Protein content of the laser-microdissected deep zone of human knee articular cartilage

Knee articular cartilage from older men without osteoarthritis and from osteoarthritis patients having total knee replacement was cryosectioned. The deep zone, which lies next to the calcified cartilage and bone, was cut out by laser microdissection and digested in place for label-free LC-MS/MS. Chondrocytes are the only resident cells of this avascular tissue. Healthy and osteoarthritic samples are pooled here.

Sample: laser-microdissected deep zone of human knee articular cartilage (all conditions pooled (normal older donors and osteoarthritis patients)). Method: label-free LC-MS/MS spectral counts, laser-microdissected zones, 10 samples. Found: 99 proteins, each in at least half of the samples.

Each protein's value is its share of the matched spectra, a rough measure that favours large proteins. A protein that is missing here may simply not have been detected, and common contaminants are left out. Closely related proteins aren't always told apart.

symbol	protein id	name	abundance (%)	detected in
FN1	P02751	Fibronectin	12	10/10
ACAN	P16112	Aggrecan core protein	11	10/10
COMP	P49747	Cartilage oligomeric matrix protein	8.3	10/10
CILP	O75339	Cartilage intermediate layer protein 1	6.8	10/10
COL2A1	P02458	Collagen alpha-1(II) chain	4.3	10/10
BGN	P21810	Biglycan	3.7	10/10
PRELP	P51888	Prolargin	3.6	10/10
COL6A3	P12111	Collagen alpha-3(VI) chain	3.3	10/10
HAPLN1	P10915	Hyaluronan and proteoglycan link protein 1	3.3	10/10
CLU	P10909	Clusterin	3	10/10
CILP2	Q8IUL8	Cartilage intermediate layer protein 2	2.9	10/10
DCN	P07585	Decorin	2	10/10
FMOD	Q06828	Fibromodulin	1.9	10/10
FBN1	P35555	Fibrillin-1	1.8	10/10
LYZ	P61626	Lysozyme C	1.7	10/10
PLA2G2A	P14555	Phospholipase A2, membrane associated	1.7	10/10
MFGE8	Q08431	Lactadherin	1.3	10/10
THBS1	P07996	Thrombospondin-1	1.3	10/10
VIM	P08670	Vimentin	1.3	10/10
LUM	P51884	Lumican	1.3	10/10
PKM	P14618	Pyruvate kinase PKM	1.3	10/10
ANG	P03950	Angiogenin	1.2	10/10
CHAD	O15335	Chondroadherin	1.1	10/10
MATN3	O15232	Matrilin-3	0.89	10/10
SRPX2	O60687	Sushi repeat-containing protein SRPX2	0.87	10/10
COL6A1	P12109	Collagen alpha-1(VI) chain	0.85	10/10
FGFBP2	Q9BYJ0	Fibroblast growth factor-binding protein 2	0.74	10/10
HSPG2	P98160	Basement membrane-specific heparan sulfate proteoglycan core protein	0.63	8/10
APOD	P05090	Apolipoprotein D	0.58	8/10
OGN	P20774	Mimecan	0.57	10/10
RNASE4	P34096	Ribonuclease 4	0.55	10/10
ANXA2	P07355	Annexin A2	0.55	10/10
ANGPTL2	Q9UKU9	Angiopoietin-related protein 2	0.5	9/10
A2M	P01023	Alpha-2-macroglobulin	0.47	7/10
HTRA1	Q92743	Serine protease HTRA1	0.47	10/10
TIMP3	P35625	Metalloproteinase inhibitor 3	0.46	10/10
ANXA5	P08758	Annexin A5	0.44	10/10
ACTB	P60709	Actin, cytoplasmic 1	0.44	10/10
PCOLCE2	Q9UKZ9	Procollagen C-endopeptidase enhancer 2	0.43	10/10
GAPDH	P04406	Glyceraldehyde-3-phosphate dehydrogenase	0.43	10/10
COL9A2	Q14055	Collagen alpha-2(IX) chain	0.42	10/10
GDF10	P55107	Growth/differentiation factor 10	0.39	9/10
C3	P01024	Complement C3	0.39	10/10
COL6A2	P12110	Collagen alpha-2(VI) chain	0.35	10/10
OMD	Q99983	Osteomodulin	0.34	9/10
H4C1	P62805	Histone H4	0.34	10/10
PRDX1	Q06830	Peroxiredoxin-1	0.32	10/10
LDHA	P00338	L-lactate dehydrogenase A chain	0.31	10/10
ANXA1	P04083	Annexin A1	0.3	9/10
CNMD	O75829	Leukocyte cell-derived chemotaxin 1	0.29	10/10
PGK1	P00558	Phosphoglycerate kinase 1	0.28	10/10
ENO1	P06733	Alpha-enolase	0.27	7/10
CXCL12	P48061	Stromal cell-derived factor 1	0.27	10/10
SLPI	P03973	Antileukoproteinase	0.26	10/10
COL11A2	P13942	Collagen alpha-2(XI) chain	0.25	8/10
MGP	P08493	Matrix Gla protein	0.25	10/10
GSN	P06396	Gelsolin	0.25	8/10
CLEC3A	O75596	C-type lectin domain family 3 member A	0.23	9/10
COL9A1	P20849	Collagen alpha-1(IX) chain	0.21	10/10
MIA	Q16674	Melanoma-derived growth regulatory protein	0.21	10/10
RNASE1	P07998	Ribonuclease pancreatic	0.2	8/10
COL1A2	P08123	Collagen alpha-2(I) chain	0.2	10/10
MSN	P26038	Moesin	0.19	9/10
CCDC80	Q76M96	Coiled-coil domain-containing protein 80	0.18	9/10
PRG4	Q92954	Proteoglycan 4	0.17	7/10
SOD3	P08294	Extracellular superoxide dismutase [Cu-Zn]	0.17	7/10
SCRG1	O75711	Scrapie-responsive protein 1	0.17	10/10
H2BC26	Q8N257	Histone H2B type 3-B	0.17	8/10
ANXA6	P08133	Annexin A6	0.16	6/10
GPX3	P22352	Glutathione peroxidase 3	0.15	7/10
EDIL3	O43854	EGF-like repeat and discoidin I-like domain-containing protein 3	0.15	6/10
HBB	P68871	Hemoglobin subunit beta	0.14	7/10
CHRDL2	Q6WN34	Chordin-like protein 2	0.12	7/10
CYTL1	Q9NRR1	Cytokine-like protein 1	0.12	9/10
TPI1	P60174	Triosephosphate isomerase	0.11	8/10
LECT2	O14960	Leukocyte cell-derived chemotaxin-2	0.11	10/10
H2AC4/H2AC1	P04908	Histone H2A type 1-B/E	0.097	10/10
CFH	P08603	Complement factor H	0.09	6/10
SMOC2	Q9H3U7	SPARC-related modular calcium-binding protein 2	0.086	7/10
HS3ST3A1	Q9Y663	Heparan sulfate glucosamine 3-O-sulfotransferase 3A1	0.078	7/10
COL5A2	P05997	Collagen alpha-2(V) chain	0.077	7/10
ALB	P02768	Albumin	0.077	5/10
GNAI2	P04899	Guanine nucleotide-binding protein G(i) subunit alpha-2	0.076	7/10
H3-3A	P84243	Histone H3.3	0.074	6/10
SERPINE2	P07093	Glia-derived nexin	0.068	6/10
PRDX2	P32119	Peroxiredoxin-2	0.063	6/10
FRZB	Q92765	Secreted frizzled-related protein 3	0.063	6/10
SERPINA5	P05154	Plasma serine protease inhibitor	0.061	6/10
COL11A1	P12107	Collagen alpha-1(XI) chain	0.06	6/10
PDGFC	Q9NRA1	Platelet-derived growth factor C	0.06	6/10
SLC44A2	Q8IWA5	Choline transporter-like protein 2	0.052	5/10
EEF1A1	P68104	Elongation factor 1-alpha 1	0.051	5/10
PPIA	P62937	Peptidyl-prolyl cis-trans isomerase A	0.047	5/10
UBA52	P62987	Ubiquitin-ribosomal protein eL40 fusion protein	0.046	5/10
GSTP1	P09211	Glutathione S-transferase P	0.044	5/10
LGALS1	P09382	Galectin-1	0.044	5/10
YWHAZ	P63104	14-3-3 protein zeta/delta	0.044	5/10
HSPA1A	P0DMV8	Heat shock 70 kDa protein 1A	0.043	5/10
CPAMD8	Q8IZJ3	C3 and PZP-like alpha-2-macroglobulin domain-containing protein 8	0.042	5/10

Fibronectin, aggrecan, COMP and CILP lead the list, followed by type II collagen and the small leucine-rich proteoglycans. Chondrocyte glycolytic enzymes (PKM, GAPDH, LDHA) are present, in keeping with the low-oxygen metabolism of this avascular tissue. Because healthy and osteoarthritic samples are pooled, fibronectin and CILP may partly reflect disease-related matrix remodelling.